Vitis vinifera VIT_08s0007g04750 (Ras-related protein RABE1c)

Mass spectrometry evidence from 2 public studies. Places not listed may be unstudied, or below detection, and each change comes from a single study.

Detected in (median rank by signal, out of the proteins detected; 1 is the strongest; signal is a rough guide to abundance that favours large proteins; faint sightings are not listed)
  leaf petiole (Vitis vinifera with Grapevine red blotch virus)	no. 2600 of 4000 (1 study)
  leaf petiole	no. 2700 of 3900 (1 study)

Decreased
  berry mesocarp of Niagara Rosada grapevine; post-veraison vs veraison: 1.5-fold (n=3)